Rattus norvegicus Mterf4 (Transcription termination factor 4, mitochondrial) [Q4G078]

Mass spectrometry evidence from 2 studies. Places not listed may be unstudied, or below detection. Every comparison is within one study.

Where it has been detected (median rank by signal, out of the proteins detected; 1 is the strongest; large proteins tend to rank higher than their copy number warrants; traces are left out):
heart  rank 3500 of 6700 (1 study)
INS-1E cells  rank 6400 of 10000 (1 study)

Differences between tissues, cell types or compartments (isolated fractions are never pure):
membrane fraction vs total lysate [Rattus norvegicus INS-1E cells]: 2.2× higher (n=3)